== IAH1, Isoamyl acetate hydrolyzing esterase 1 (putative), Chlorocebus sabaeus [A0A0D9R467] ==

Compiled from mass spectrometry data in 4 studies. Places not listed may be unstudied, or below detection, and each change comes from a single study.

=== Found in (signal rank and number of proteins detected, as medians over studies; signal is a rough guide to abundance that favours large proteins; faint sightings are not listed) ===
- Vero E6 cells (Chlorocebus sabaeus with Severe acute respiratory syndrome coronavirus 2): no. 2400 of 5300 (2 studies, 1700 to 3200)
- COS-7 cells: no. 3600 of 7900 (1 study)
- Vero E6 cells: no. 3100 of 5100 (2 studies, 2600 to 3500)